# Phosphotyrosine sites in human MV4-11 leukemia cells treated with 10 µM midostaurin versus vehicle

MV4-11 is a human leukemia cell line driven by a FLT3 internal tandem duplication, which keeps the FLT3 receptor tyrosine kinase constantly switched on. Midostaurin blocks FLT3 but is a broad kinase inhibitor that also targets protein kinase C and many other kinases, especially at high concentrations. Cells were treated with 10 µM midostaurin or vehicle, and tyrosine-phosphorylated peptides were enriched with an antibody before measurement.

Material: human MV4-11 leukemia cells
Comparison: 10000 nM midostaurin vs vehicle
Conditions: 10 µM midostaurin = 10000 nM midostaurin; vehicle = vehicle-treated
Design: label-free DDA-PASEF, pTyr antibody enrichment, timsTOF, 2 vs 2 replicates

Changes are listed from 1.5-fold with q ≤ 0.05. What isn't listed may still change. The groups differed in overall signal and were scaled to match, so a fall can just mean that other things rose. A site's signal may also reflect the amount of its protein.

Of 515 phosphotyrosine (pY-IP enriched phosphorylation) sites compared, 2 were higher and 20 lower in “10 µM midostaurin” than in “vehicle”.

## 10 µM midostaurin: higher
gene	site	accession	protein name	fold change	same direction in
MAPK7	Y221	Q13164	Mitogen-activated protein kinase 7	3.1×	2/2
PRKCD	Y313	Q05655	Protein kinase C delta type	2.7×	2/2

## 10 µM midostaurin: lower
gene	residue	protein id	protein name	fold change	same direction in
CBL	Y674	P22681	E3 ubiquitin-protein ligase CBL	18×	2/2
INPPL1	Y986	O15357	Phosphatidylinositol 3,4,5-trisphosphate 5-phosphatase 2	13×	2/2
GAB2	Y476	Q9UQC2	GRB2-associated-binding protein 2	13×	2/2
MAPK3	Y204	P27361	Mitogen-activated protein kinase 3	13×	2/2
MAPK1	Y187	P28482	Mitogen-activated protein kinase 1	8.9×	2/2
STAT5B	Y699	P51692	Signal transducer and activator of transcription 5B	8.4×	2/2
VAV1	Y844	P15498	Proto-oncogene vav	7.3×	2/2
INPPL1	Y886	O15357	Phosphatidylinositol 3,4,5-trisphosphate 5-phosphatase 2	6×	2/2
HNRNPA1	Y347	P09651	Heterogeneous nuclear ribonucleoprotein A1	5×	2/2
SHC1	Y427	P29353	SHC-transforming protein 1	4.6×	2/2
HVCN1	Y35	Q96D96	Voltage-gated hydrogen channel 1	4.5×	2/2
PIK3AP1	Y694	Q6ZUJ8	Phosphoinositide 3-kinase adapter protein 1	4.3×	2/2
INPP5D	Y865	Q92835	Phosphatidylinositol 3,4,5-trisphosphate 5-phosphatase 1	3.5×	2/2
TEC	Y519	P42680	Tyrosine-protein kinase Tec	3.3×	2/2
TEC	Y228	P42680	Tyrosine-protein kinase Tec	3.1×	2/2
STAT1	Y701	P42224	Signal transducer and activator of transcription 1-alpha/beta	2.8×	2/2
ACTB	Y198	P60709	Actin, cytoplasmic 1	2.6×	2/2
SAPCD2	Y81	Q86UD0	Suppressor APC domain-containing protein 2	2.3×	2/2
ITSN2	Y553	Q9NZM3	Intersectin-2	2.2×	2/2
MAPK12	Y185	P53778	Mitogen-activated protein kinase 12	2.1×	2/2

Decreases span the FLT3 signalling network: STAT5B Y699, the ERK1 and ERK2 activation-loop sites, the adaptors GAB2, SHC1 and CBL, and the inositol phosphatases INPPL1 and INPP5D. Two sites rise instead, PRKCD Y313 and the ERK5 activation-loop site MAPK7 Y221. At this high dose, inhibition of kinases other than FLT3 may contribute to the pattern.